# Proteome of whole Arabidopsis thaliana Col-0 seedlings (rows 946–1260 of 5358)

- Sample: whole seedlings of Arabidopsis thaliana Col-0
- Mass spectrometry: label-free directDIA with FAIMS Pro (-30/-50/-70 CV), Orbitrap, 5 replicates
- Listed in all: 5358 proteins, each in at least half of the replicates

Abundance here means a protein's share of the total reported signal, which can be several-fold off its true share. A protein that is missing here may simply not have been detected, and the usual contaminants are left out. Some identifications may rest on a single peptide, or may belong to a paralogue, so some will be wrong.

| gene | accession | protein | share (%) |
| --- | --- | --- | --- |
| At5g13450 | Q96251 | ATP synthase subunit O, mitochondrial | 0.017 |
| BTR1 | Q9LZ82 | Protein BTR1 | 0.017 |
| MAP1B | Q9FV52 | Methionine aminopeptidase 1B, chloroplastic | 0.016 |
| RPN6 | Q9LP45 | 26S proteasome non-ATPase regulatory subunit 11 homolog | 0.016 |
| AIM1 | Q9ZPI6 | Peroxisomal fatty acid beta-oxidation multifunctional protein AIM1 | 0.016 |
| IAR4 | Q8H1Y0 | Pyruvate dehydrogenase E1 component subunit alpha-2, mitochondrial | 0.016 |
| At4g27700 | Q94A65 | Rhodanese-like domain-containing protein 14, chloroplastic | 0.016 |
| CLPR1 | Q9XJ35 | ATP-dependent Clp protease proteolytic subunit-related protein 1, chloroplastic | 0.016 |
| ALDH2B7 | Q8S528 | Aldehyde dehydrogenase family 2 member B7, mitochondrial | 0.016 |
| RPS6B | P51430 | Small ribosomal subunit protein eS6y | 0.016 |
| CBSX3 | Q9LEV3 | CBS domain-containing protein CBSX3, mitochondrial | 0.016 |
| At1g21065 | AT1G21065 | secondary thiamine-phosphate synthase enzyme | 0.016 |
| AT5G46890.1 | AT5G46890.1 | Bifunctional inhibitor/lipid-transfer protein/seed storage 2S albumin superfamily protein | 0.016 |
| At2g30930 | AT2G30930 | Expressed protein | 0.016 |
| TIG | Q8S9L5 | Trigger factor-like protein TIG, Chloroplastic | 0.016 |
| MAM1 | Q9FG67 | Methylthioalkylmalate synthase 1, chloroplastic | 0.016 |
| At5g16450 | Q9FFE0 | Putative 4-hydroxy-4-methyl-2-oxoglutarate aldolase 2 | 0.016 |
| At5g39410 | Q8LGI2 | Probable mitochondrial saccharopine dehydrogenase-like oxidoreductase At5g39410 | 0.016 |
| RPL31 | Q9FWS4 | Large ribosomal subunit protein bL31c | 0.016 |
| SPDSYN1 | Q9ZUB3 | Spermidine synthase 1 | 0.016 |
| SSL9 | Q9M1J6 | Protein STRICTOSIDINE SYNTHASE-LIKE 9 | 0.016 |
| E1 ALPHA | P52901 | Pyruvate dehydrogenase E1 component subunit alpha-1, mitochondrial | 0.016 |
| AT3G05625 | AT3G05625 | Tetratricopeptide repeat (TPR)-like superfamily protein | 0.016 |
| At4g20830 | Q9SVG4 | Berberine bridge enzyme-like 19 | 0.016 |
| CHC1 | Q0WNJ6 | Clathrin heavy chain 1 | 0.016 |
| At4g10320 | F4JLM5 | Isoleucine--tRNA ligase, cytoplasmic | 0.016 |
| AT3G53560 | AT3G53560 | Tetratricopeptide repeat (TPR)-like superfamily protein | 0.016 |
| CYCLASE1 | Q93V74 | Cyclase-like protein 1 | 0.016 |
| AT3G61820.1 | AT3G61820.1 | Eukaryotic aspartyl protease family protein | 0.016 |
| IF3-2 | O82234 | Translation initiation factor IF3-2, chloroplastic | 0.016 |
| CPN60B2 | Q9LJE4 | Chaperonin 60 subunit beta 2, chloroplastic | 0.016 |
| At1g29660 | Q9C7N5 | GDSL esterase/lipase At1g29660 | 0.016 |
| At5g05010 | Q93Y22 | Coatomer subunit delta | 0.016 |
| FMT | F4J5S1 | Clustered mitochondria protein | 0.016 |
| CCT2 | Q940P8 | T-complex protein 1 subunit beta | 0.016 |
| TIF3A1 | Q9LD55 | Eukaryotic translation initiation factor 3 subunit A | 0.016 |
| ERD10 | P42759 | Dehydrin ERD10 | 0.016 |
| GLY3 | Q9C8L4 | Persulfide dioxygenase ETHE1 homolog, mitochondrial | 0.016 |
| At1g76160 | AT1G76160 | SKU5 similar 5 | 0.016 |
| AT5G08570.1 | AT5G08570.1 | Pyruvate kinase family protein | 0.016 |
| At5g13980 | Q8LPJ3 | Probable alpha-mannosidase At5g13980 | 0.016 |
| At2g34460 | Q8H124 | Uncharacterized protein At2g34460, chloroplastic | 0.016 |
| LHCB2.4 | Q9XF87 | Chlorophyll a-b binding protein 2.4, chloroplastic | 0.016 |
| At1g36280 | AT1G36280 | L-Aspartase-like family protein | 0.016 |
| RH37 | Q84W89 | DEAD-box ATP-dependent RNA helicase 37 | 0.016 |
| TUBB4 | P24636 | Tubulin beta-4 chain | 0.016 |
| CYC1-1 | Q9LK29 | Cytochrome c1 1, heme protein, mitochondrial | 0.016 |
| VEP1 | Q9STX2 | 3-oxo-Delta(4,5)-steroid 5-beta-reductase | 0.016 |
| At5g16590 | Q9FMD7 | Probable inactive receptor kinase At5g16590 | 0.016 |
| At5g55070 | Q9FLQ4 | Dihydrolipoyllysine-residue succinyltransferase component of 2-oxoglutarate dehydrogenase complex 1, mitochondrial | 0.016 |
| RD21A | P43297 | Cysteine proteinase RD21A | 0.015 |
| SHM3 | Q94JQ3 | Serine hydroxymethyltransferase 3, chloroplastic | 0.015 |
| CYP38 | Q9SSA5 | Peptidyl-prolyl cis-trans isomerase CYP38, chloroplastic | 0.015 |
| VLN2 | O81644 | Villin-2 | 0.015 |
| RPN9B | Q8GYA6 | 26S proteasome non-ATPase regulatory subunit 13 homolog B | 0.015 |
| IBI1 | Q9M084 | Aspartate--tRNA ligase 2, cytoplasmic | 0.015 |
| RPS25B | Q9SIK2 | Small ribosomal subunit protein eS25y | 0.015 |
| CLPR3 | Q8L770 | ATP-dependent Clp protease proteolytic subunit-related protein 3, chloroplastic | 0.015 |
| HSP70-3 | O65719 | Heat shock 70 kDa protein 3 | 0.015 |
| MES2 | O80476 | Methylesterase 2 | 0.015 |
| SYP71 | Q9SF29 | Syntaxin-71 | 0.015 |
| PGM1 | O04499 | 2,3-bisphosphoglycerate-independent phosphoglycerate mutase 1 | 0.015 |
| NAP1;3 | Q94K07 | Nucleosome assembly protein 1;3 | 0.015 |
| QCR9 | Q9LXJ2 | Cytochrome b-c1 complex subunit 9, mitochondrial | 0.015 |
| AT2G47640 | AT2G47640 | Small nuclear ribonucleoprotein family protein | 0.015 |
| PME18 | Q1JPL7 | Pectinesterase/pectinesterase inhibitor 18 | 0.015 |
| TIC62 | Q8H0U5 | Protein TIC 62, chloroplastic | 0.015 |
| PGD3 | Q9FFR3 | 6-phosphogluconate dehydrogenase, decarboxylating 3, chloroplastic | 0.015 |
| At2g33220 | O49313 | NADH dehydrogenase [ubiquinone] 1 alpha subcomplex subunit 13-B | 0.015 |
| AT1G48860.1 | AT1G48860.1 | RNA 3'-terminal phosphate cyclase/enolpyruvate transferase%2C alpha/beta | 0.015 |
| At1g66430 | Q9C524 | Probable fructokinase-6, chloroplastic | 0.015 |
| PGIC | P34795 | Glucose-6-phosphate isomerase, cytosolic | 0.015 |
| RAD52-2 | Q9FIJ4 | DNA repair RAD52-like protein 2, chloroplastic | 0.015 |
| SPS1 | Q94BT0 | Sucrose-phosphate synthase 1 | 0.015 |
| ENODL13 | Q8LC95 | Early nodulin-like protein 13 | 0.015 |
| PORC | O48741 | Protochlorophyllide reductase C, chloroplastic | 0.015 |
| UCR1-1/UCR1-2 | Q94JS0 | Cytochrome b-c1 complex subunit Rieske-1, mitochondrial | 0.015 |
| UGT74B1 | O48676 | UDP-glycosyltransferase 74B1 | 0.015 |
| AT5G14260 | AT5G14260 | Rubisco methyltransferase family protein | 0.015 |
| VDE1 | Q39249 | Violaxanthin de-epoxidase, chloroplastic | 0.015 |
| MBD10 | Q9XI36 | Methyl-CpG-binding domain-containing protein 10 | 0.015 |
| At5g35170 | Q8VYL1 | Adenylate kinase 5, chloroplastic | 0.015 |
| AT1G64650 | AT1G64650 | Major facilitator superfamily protein | 0.015 |
| RPN2 | Q93Z16 | Dolichyl-diphosphooligosaccharide--protein glycosyltransferase subunit 2 | 0.015 |
| MFP2 | Q9ZPI5 | Peroxisomal fatty acid beta-oxidation multifunctional protein MFP2 | 0.015 |
| PPL1 | P82538 | PsbP-like protein 1, chloroplastic | 0.015 |
| NIA2 | P11035 | Nitrate reductase [NADH] 2 | 0.015 |
| AT5G66530 | AT5G66530 | Galactose mutarotase-like superfamily protein | 0.015 |
| GSTT1 | Q9ZRT5 | Glutathione S-transferase T1 | 0.015 |
| BGAL6 | Q9FFN4 | Beta-galactosidase 6 | 0.015 |
| HERK1 | Q9LX66 | Receptor-like protein kinase HERK 1 | 0.015 |
| GDPDL3 | Q9SZ11 | Glycerophosphodiester phosphodiesterase GDPDL3 | 0.015 |
| RPN1A | Q9SIV2 | 26S proteasome non-ATPase regulatory subunit 2 homolog A | 0.015 |
| AT5G19820.1 | AT5G19820.1 | ARM repeat superfamily protein | 0.015 |
| RBG2 | Q9SVM8 | Glycine-rich RNA-binding protein 2, mitochondrial | 0.015 |
| MAGO | O23676 | Protein mago nashi homolog | 0.015 |
| AKHSDH2 | O81852 | Bifunctional aspartokinase/homoserine dehydrogenase 2, chloroplastic | 0.015 |
| At3g63540 | P82658 | Thylakoid lumenal 19 kDa protein, chloroplastic | 0.015 |
| GAD1 | Q42521 | Glutamate decarboxylase 1 | 0.015 |
| PYL1 | Q8VZS8 | Abscisic acid receptor PYL1 | 0.015 |
| GLYR2 | F4I907 | Glyoxylate/succinic semialdehyde reductase 2, chloroplastic | 0.015 |
| rpl22 | P56795 | Large ribosomal subunit protein uL22c | 0.015 |
| AT4G01040 | AT4G01040 | Glycosyl hydrolase superfamily protein | 0.015 |
| CLPT1 | Q93WL3 | ATP-dependent Clp protease ATP-binding subunit CLPT1, chloroplastic | 0.015 |
| PAE1 | O81149 | Proteasome subunit alpha type-5-A | 0.015 |
| RPN10 | P55034 | 26S proteasome non-ATPase regulatory subunit 4 homolog | 0.015 |
| CGS1 | P55217 | Cystathionine gamma-synthase 1, chloroplastic | 0.015 |
| CRRSP38 | Q9LRJ9 | Cysteine-rich repeat secretory protein 38 | 0.015 |
| AT5G20950 | AT5G20950 | Glycosyl hydrolase family protein | 0.015 |
| PNP1 | Q8GZQ3 | Polyribonucleotide nucleotidyltransferase 1, chloroplastic | 0.015 |
| PYRE-F | Q42586 | Uridine 5'-monophosphate synthase | 0.015 |
| AT3G07470 | AT3G07470 | transmembrane protein%2C putative (Protein of unknown function%2C DUF538) | 0.014 |
| At3g01475 | AT3G01475 | Uncharacterized protein | 0.014 |
| AT5G25754 | AT5G25754 | RNA polymerase I-associated factor PAF67 | 0.014 |
| MORF9 | Q9LPZ1 | Multiple organellar RNA editing factor 9, chloroplastic | 0.014 |
| At3g28270 | Q9LHD9 | UPF0496 protein At3g28270 | 0.014 |
| SOQ1 | Q8VZ10 | Protein SUPPRESSOR OF QUENCHING 1, chloroplastic | 0.014 |
| RPL35AB | Q9FZH0 | Large ribosomal subunit protein eL33z | 0.014 |
| PSAO | Q949Q5 | Photosystem I subunit O | 0.014 |
| FFC | P37107 | Signal recognition particle subunit SRP54, chloroplastic | 0.014 |
| BASS2 | Q1EBV7 | Sodium/pyruvate cotransporter BASS2, chloroplastic | 0.014 |
| NAD-ME1 | Q9SIU0 | NAD-dependent malic enzyme 1, mitochondrial | 0.014 |
| HACL | Q9LF46 | 2-hydroxyacyl-CoA lyase | 0.014 |
| PETE | P11490 | Plastocyanin minor isoform, chloroplastic | 0.014 |
| PP2AA3 | Q38951 | Serine/threonine-protein phosphatase 2A 65 kDa regulatory subunit A gamma isoform | 0.014 |
| GLT1 | Q9LV03 | Glutamate synthase 1 [NADH], chloroplastic | 0.014 |
| CCT5 | O04450 | T-complex protein 1 subunit epsilon | 0.014 |
| TIC214 | P56785 | Protein TIC 214 | 0.014 |
| At1g30230 | P48006 | Elongation factor 1-delta 1 | 0.014 |
| VHA-F | Q9ZQX4 | V-type proton ATPase subunit F | 0.014 |
| FTRA1 | Q9FHL4 | Ferredoxin-thioredoxin reductase subunit A1, chloroplastic | 0.014 |
| At1g52510 | AT1G52510 | alpha/beta-Hydrolases superfamily protein | 0.014 |
| At2g42690 | Q9SJI7 | Phospholipase A1-IIdelta | 0.014 |
| At1g72550 | Q9SGE9 | Phenylalanine--tRNA ligase beta subunit, cytoplasmic | 0.014 |
| PAA1 | O81146 | Proteasome subunit alpha type-6-A | 0.014 |
| At5g45950 | Q9FJ41 | GDSL esterase/lipase At5g45950 | 0.014 |
| At1g73110 | AT1G73110 | P-loop containing nucleoside triphosphate hydrolases superfamily protein | 0.014 |
| CCT8 | Q94K05 | T-complex protein 1 subunit theta | 0.014 |
| AKHSDH1 | Q9SA18 | Bifunctional aspartokinase/homoserine dehydrogenase 1, chloroplastic | 0.014 |
| AT5G36210.1 | AT5G36210.1 | alpha/beta-Hydrolases superfamily protein | 0.014 |
| CCT4 | Q9LV21 | T-complex protein 1 subunit delta | 0.014 |
| RABA2B/RABA2C/RABA2D | Q9LNW1 | Ras-related protein RABA2b | 0.014 |
| RPL24 | P92959 | Large ribosomal subunit protein uL24c | 0.014 |
| At2g43590 | O24658 | Endochitinase At2g43590 | 0.014 |
| RABB1B | Q38922 | Ras-related protein RABB1b | 0.014 |
| At4g22490 | AT4G22490 | Bifunctional inhibitor/lipid-transfer protein/seed storage 2S albumin superfamily protein | 0.014 |
| PER22 | P24102 | Peroxidase 22 | 0.014 |
| HEXO1 | A7WM73 | Beta-hexosaminidase 1 | 0.014 |
| PAF2 | O23712 | Proteasome subunit alpha type-1-B | 0.014 |
| BAG7 | Q9LVA0 | BAG family molecular chaperone regulator 7 | 0.014 |
| GLPK | Q9M8L4 | Glycerol kinase | 0.014 |
| FRO1 | Q9FJW4 | NADH dehydrogenase [ubiquinone] iron-sulfur protein 4, mitochondrial | 0.014 |
| PURA1 | Q9SKZ1 | Transcription factor Pur-alpha 1 | 0.014 |
| OPR1 | Q8LAH7 | 12-oxophytodienoate reductase 1 | 0.014 |
| AT3G53990.1 | AT3G53990.1 | Adenine nucleotide alpha hydrolases-like superfamily protein | 0.014 |
| NTF2 | Q9FME2 | Nuclear transport factor 2 | 0.014 |
| PBG1 | Q7DLR9 | Proteasome subunit beta type-4 | 0.014 |
| PHS1 | Q9LIB2 | Alpha-glucan phosphorylase 1 | 0.014 |
| LACS9 | Q9CAP8 | Long chain acyl-CoA synthetase 9, chloroplastic | 0.014 |
| JAL33 | O04311 | Jacalin-related lectin 33 | 0.014 |
| RFNR2 | Q9S9P8 | Ferredoxin--NADP reductase, root isozyme 2, chloroplastic | 0.014 |
| RCE1 | Q9SDY5 | NEDD8-conjugating enzyme Ubc12 | 0.014 |
| GWD1 | Q9SAC6 | Alpha-glucan water dikinase 1, chloroplastic | 0.014 |
| GLP4 | P94014 | Germin-like protein subfamily 2 member 1 | 0.014 |
| PHB3 | O04331 | Prohibitin-3, mitochondrial | 0.014 |
| CLPP4 | Q94B60 | ATP-dependent Clp protease proteolytic subunit 4, chloroplastic | 0.014 |
| HISN4 | Q9SZ30 | Imidazole glycerol phosphate synthase hisHF, chloroplastic | 0.014 |
| RGGA | O23523 | RGG repeats nuclear RNA binding protein A | 0.014 |
| At1g56110 | AT1G56110 | NOP56-like pre RNA processing ribonucleoprotein | 0.014 |
| ACLB-1 | Q9C522 | ATP-citrate synthase beta chain protein 1 | 0.014 |
| At1g62780 | AT1G62780 | dimethylallyl%2C adenosine tRNA methylthiotransferase | 0.013 |
| PDF1B | Q9FUZ2 | Peptide deformylase 1B, chloroplastic/mitochondrial | 0.013 |
| ASN2 | Q9LV77 | Asparagine synthetase [glutamine-hydrolyzing] 2 | 0.013 |
| At3g62120 | Q9M1R2 | Proline--tRNA ligase, cytoplasmic | 0.013 |
| XTH7 | Q8LER3 | Probable xyloglucan endotransglucosylase/hydrolase protein 7 | 0.013 |
| PDIL1-1 | Q9XI01 | Protein disulfide isomerase-like 1-1 | 0.013 |
| RPN12A | Q9SGW3 | 26S proteasome non-ATPase regulatory subunit 8 homolog A | 0.013 |
| ACP2/ACP3 | P25701 | Acyl carrier protein 2, chloroplastic | 0.013 |
| PIP1-5 | Q8LAA6 | Probable aquaporin PIP1-5 | 0.013 |
| At1g01800 | AT1G01800 | NAD(P)-binding Rossmann-fold superfamily protein | 0.013 |
| AT5G26260.1 | AT5G26260.1 | TRAF-like family protein | 0.013 |
| CLPR2 | Q9XJ36 | ATP-dependent Clp protease proteolytic subunit-related protein 2, chloroplastic | 0.013 |
| UXS3 | Q9FIE8 | UDP-glucuronic acid decarboxylase 3 | 0.013 |
| RAF1.2 | Q9SR19 | Rubisco accumulation factor 1.2, chloroplastic | 0.013 |
| At3g28220 | AT3G28220 | TRAF-like family protein | 0.013 |
| At5g27470 | Q39230 | Serine--tRNA ligase, cytoplasmic | 0.013 |
| PDIL2-3 | O48773 | Protein disulfide-isomerase 2-3 | 0.013 |
| PPC3-1.2 | Q9SIU8 | Probable protein phosphatase 2C 20 | 0.013 |
| OEP24B | Q8H0Y1 | Outer envelope pore protein 24B, chloroplastic | 0.013 |
| AT5G14910 | AT5G14910 | Heavy metal transport/detoxification superfamily protein | 0.013 |
| AHASS1 | Q93YZ7 | Acetolactate synthase small subunit 1, chloroplastic | 0.013 |
| LYSA1 | Q949X7 | Diaminopimelate decarboxylase 1, chloroplastic | 0.013 |
| PBC1 | Q9XI05 | Proteasome subunit beta type-3-A | 0.013 |
| CML13 | Q94AZ4 | Probable calcium-binding protein CML13 | 0.013 |
| MORF6 | O82169 | Multiple organellar RNA editing factor 6, mitochondrial | 0.013 |
| CLPC1 | Q9FI56 | Chaperone protein ClpC1, chloroplastic | 0.013 |
| At2g21530 | AT2G21530 | SMAD/FHA domain-containing protein | 0.013 |
| LSM4 | F4K4E3 | Sm-like protein LSM4 | 0.013 |
| CP12-1 | O22914 | Calvin cycle protein CP12-1, chloroplastic | 0.013 |
| ALEU | Q8H166 | Thiol protease aleurain | 0.013 |
| BGLU22 | Q9C8Y9 | Beta-glucosidase 22 | 0.013 |
| LIL3.2 | Q6NKS4 | Light-harvesting complex-like protein 3 isotype 2, chloroplastic | 0.013 |
| RGP5 | Q9FFD2 | Probable UDP-arabinopyranose mutase 5 | 0.013 |
| PER42 | Q9SB81 | Peroxidase 42 | 0.013 |
| IPMS2 | Q9C550 | 2-isopropylmalate synthase 2, chloroplastic | 0.013 |
| GSA1 | P42799 | Glutamate-1-semialdehyde 2,1-aminomutase 1, chloroplastic | 0.013 |
| CLB | Q9LEX1 | Calcium-dependent lipid-binding protein | 0.013 |
| AT5G42070.1 | AT5G42070.1 | hypothetical protein | 0.013 |
| AT1G18270 | AT1G18270 | ketose-bisphosphate aldolase class-II family protein | 0.013 |
| TMN9 | Q9C5N2 | Transmembrane 9 superfamily member 9 | 0.013 |
| At3g58140 | Q94K73 | Phenylalanine--tRNA ligase, chloroplastic/mitochondrial | 0.013 |
| RPL32B | Q9FHG2 | Large ribosomal subunit protein eL32y | 0.013 |
| At2g37690 | AT2G37690 | phosphoribosylaminoimidazole carboxylase%2C putative / AIR carboxylase | 0.013 |
| RER3 | Q9C9Z2 | Protein RETICULATA-RELATED 3, chloroplastic | 0.013 |
| EMB1027 | O23247 | Arginine--tRNA ligase, chloroplastic/mitochondrial | 0.013 |
| ALS | P17597 | Acetolactate synthase, chloroplastic | 0.013 |
| G6PD3 | Q8L743 | Glucose-6-phosphate 1-dehydrogenase 3, chloroplastic | 0.013 |
| AT5G16980 | AT5G16980 | Zinc-binding dehydrogenase family protein | 0.013 |
| PNSL5 | Q9ASS6 | Photosynthetic NDH subunit of lumenal location 5, chloroplastic | 0.013 |
| At5g44720 | AT5G44720 | Molybdenum cofactor sulfurase family protein | 0.013 |
| CSY2 | Q9LXS6 | Citrate synthase 2, peroxisomal | 0.013 |
| At1g44920 | AT1G44920 | transmembrane protein | 0.013 |
| SEC13B | O64740 | Protein transport protein SEC13 homolog B | 0.013 |
| AT5G41970.1 | AT5G41970.1 | Metal-dependent protein hydrolase | 0.013 |
| At1g23130 | AT1G23130 | Polyketide cyclase/dehydrase and lipid transport superfamily protein | 0.013 |
| RANBP1A | Q9LMK7 | Ran-binding protein 1 homolog a | 0.013 |
| ACA8 | Q9LF79 | Calcium-transporting ATPase 8, plasma membrane-type | 0.013 |
| SFR2 | Q93Y07 | Galactolipid galactosyltransferase SFR2, chloroplastic | 0.013 |
| At2g47380/At3g62400 | O22912 | Probable cytochrome c oxidase subunit 5C-1 | 0.013 |
| RPT5A | Q9SEI2 | 26S proteasome regulatory subunit 6A homolog A | 0.013 |
| SBP1 | O23264 | Selenium-binding protein 1 | 0.013 |
| At2g40660 | AT2G40660 | Nucleic acid-binding%2C OB-fold-like protein | 0.013 |
| At5g27670 | Q94F49 | Probable histone H2A.5 | 0.013 |
| CYN | O22683 | Cyanate hydratase | 0.013 |
| OST48 | Q944K2 | Dolichyl-diphosphooligosaccharide--protein glycosyltransferase 48 kDa subunit | 0.013 |
| AT5G38530.1 | AT5G38530.1 | tryptophan synthase beta type 2 | 0.013 |
| AT2G34250 | AT2G34250 | SecY protein transport family protein | 0.013 |
| THA2 | Q9FPH3 | Probable low-specificity L-threonine aldolase 2 | 0.013 |
| At3g26720 | P94078 | Alpha-mannosidase At3g26720 | 0.013 |
| RPS30A | P49689 | Small ribosomal subunit protein eS30z/eS30y/eS30x | 0.013 |
| PBB1 | O23710 | Proteasome subunit beta type-7-A | 0.013 |
| RAF1.1 | Q9LKR8 | Rubisco accumulation factor 1.1, chloroplastic | 0.013 |
| UCRQ-1 | Q9SG91 | Cytochrome b-c1 complex subunit 8-1, mitochondrial | 0.013 |
| PEX11D | O80845 | Peroxisomal membrane protein 11D | 0.013 |
| CEQORH | Q9SV68 | Chloroplast envelope quinone oxidoreductase homolog | 0.013 |
| PMM | O80840 | Phosphomannomutase | 0.013 |
| ENODL15 | Q9SZ51 | Early nodulin-like protein 15 | 0.012 |
| At5g61310 | Q9FLK2 | Probable cytochrome c oxidase subunit 5C-3 | 0.012 |
| ALDH10A8 | Q9S795 | Aminoaldehyde dehydrogenase ALDH10A8, chloroplastic | 0.012 |
| ARGAH2 | Q9ZPF5 | Arginase 2, chloroplastic/mitochondrial | 0.012 |
| CAD5 | O49482 | Cinnamyl alcohol dehydrogenase 5 | 0.012 |
| UMK3 | O04905 | UMP-CMP kinase 3 | 0.012 |
| LSM8 | Q8VYI0 | Sm-like protein LSM8 | 0.012 |
| CAND1 | Q8L5Y6 | Cullin-associated NEDD8-dissociated protein 1 | 0.012 |
| At2g33210 | Q8L7B5 | Chaperonin CPN60-like 1, mitochondrial | 0.012 |
| SDH1-1 | O82663 | Succinate dehydrogenase [ubiquinone] flavoprotein subunit 1, mitochondrial | 0.012 |
| RABD2B | Q9FPJ4 | Ras-related protein RABD2b | 0.012 |
| RPS15A | Q08112 | Small ribosomal subunit protein uS19u | 0.012 |
| AT2G37970.1 | AT2G37970.1 | SOUL heme-binding family protein | 0.012 |
| TIF3H1 | Q9C5Z2 | Eukaryotic translation initiation factor 3 subunit H | 0.012 |
| TIF3F1 | O04202 | Eukaryotic translation initiation factor 3 subunit F | 0.012 |
| GLX2-2 | O24496 | Hydroxyacylglutathione hydrolase cytoplasmic | 0.012 |
| OVA3 | Q9FEA2 | Glutamate--tRNA ligase, chloroplastic/mitochondrial | 0.012 |
| At1g49750 | AT1G49750 | Leucine-rich repeat (LRR) family protein | 0.012 |
| At3g44330 | AT3G44330 | M28 Zn-peptidase nicastrin | 0.012 |
| HSK | Q8L7R2 | Homoserine kinase | 0.012 |
| RPL18AC | Q9LUD4 | Large ribosomal subunit protein eL20x | 0.012 |
| AOX1A | Q39219 | Ubiquinol oxidase 1a, mitochondrial | 0.012 |
| HP30-2 | Q9FLT9 | Chloroplastic import inner membrane translocase subunit HP30-2 | 0.012 |
| At1g66530 | Q9C713 | Arginine--tRNA ligase, cytoplasmic | 0.012 |
| TIF3C1 | O49160 | Eukaryotic translation initiation factor 3 subunit C | 0.012 |
| EIF2B | Q41969 | Eukaryotic translation initiation factor 2 subunit beta | 0.012 |
| SCY1 | Q38885 | Preprotein translocase subunit SCY1, chloroplastic | 0.012 |
| TUBB6 | P29514 | Tubulin beta-6 chain | 0.012 |
| PHOS32 | Q8VYN9 | Universal stress protein PHOS32 | 0.012 |
| At5g45170 | AT5G45170 | Haloacid dehalogenase-like hydrolase (HAD) superfamily protein | 0.012 |
| AT3G11500 | AT3G11500 | Small nuclear ribonucleoprotein family protein | 0.012 |
| TMN12 | F4JRE0 | Transmembrane 9 superfamily member 12 | 0.012 |
| NTR2 | Q39242 | Thioredoxin reductase 2 | 0.012 |
| SVR3 | F4K410 | Putative elongation factor TypA-like SVR3, chloroplastic | 0.012 |
| EBP1 | Q96327 | ERBB-3 BINDING PROTEIN 1 | 0.012 |
| FER | Q9SCZ4 | Receptor-like protein kinase FERONIA | 0.012 |
| DVR | Q1H537 | Divinyl chlorophyllide a 8-vinyl-reductase, chloroplastic | 0.012 |
| TRX5 | Q39241 | Thioredoxin H5 | 0.012 |
| STR11 | Q0WWT7 | Rhodanese-like domain-containing protein 11, chloroplastic | 0.012 |
| At5g19140 | AT5G19140 | aluminum induced protein with YGL and LRDR motifs | 0.012 |
| YKT61 | Q9ZRD6 | VAMP-like protein YKT61 | 0.012 |
| PROC1 | P54904 | Pyrroline-5-carboxylate reductase | 0.012 |
| PDIL1-2 | Q9SRG3 | Protein disulfide isomerase-like 1-2 | 0.012 |
| AT2G36885 | AT2G36885 | translation initiation factor | 0.012 |
| AT5G42150.1 | AT5G42150.1 | Glutathione S-transferase family protein | 0.012 |
| CBR1 | Q9ZNT1 | NADH--cytochrome b5 reductase 1 | 0.012 |
| QCR7-1 | Q9SUU5 | Cytochrome b-c1 complex subunit 7-1, mitochondrial | 0.012 |
| ALDH3I1 | Q8W033 | Aldehyde dehydrogenase family 3 member I1, chloroplastic | 0.012 |
| TFCA | O04350 | Tubulin-folding cofactor A | 0.012 |
| HCF173 | Q8W4D6 | Protein HIGH CHLOROPHYLL FLUORESCENCE PHENOTYPE 173, chloroplastic | 0.012 |
| TOC34 | Q38906 | Translocase of chloroplast 34, chloroplastic | 0.012 |
| At5g11560 | AT5G11560 | catalytics | 0.012 |
| FLA9 | Q9ZWA8 | Fasciclin-like arabinogalactan protein 9 | 0.012 |
| RANBP1B | Q8RWG8 | Ran-binding protein 1 homolog b | 0.012 |
| YchF1 | Q9SA73 | Obg-like ATPase 1 | 0.012 |
| PHOT2 | P93025 | Phototropin-2 | 0.012 |
| AT5G44730 | AT5G44730 | Haloacid dehalogenase-like hydrolase (HAD) superfamily protein | 0.012 |
| CPN10-2 | O80504 | 10 kDa chaperonin 2, chloroplastic | 0.012 |
| RPT2B/RPT2A | Q9SL67 | 26S proteasome regulatory subunit 4 homolog B | 0.012 |
| SCPL42 | Q9FH05 | Serine carboxypeptidase-like 42 | 0.011 |
| LTPG6 | F4I082 | Non-specific lipid transfer protein GPI-anchored 6 | 0.011 |
| At4g26870 | Q8H104 | Aspartate--tRNA ligase 1, cytoplasmic | 0.011 |
| At1g42960 | AT1G42960 | inner membrane localized protein | 0.011 |
| PAM68 | O49668 | Protein PAM68, chloroplastic | 0.011 |
| AT5G36230 | AT5G36230 | ARM repeat superfamily protein | 0.011 |
| ABCG36 | Q9XIE2 | ABC transporter G family member 36 | 0.011 |
| MMT1 | Q9LTB2 | Methionine S-methyltransferase | 0.011 |
| LTPG1 | Q9C7F7 | Non-specific lipid transfer protein GPI-anchored 1 | 0.011 |
| ATS3A | Q681K2 | Embryo-specific protein ATS3A | 0.011 |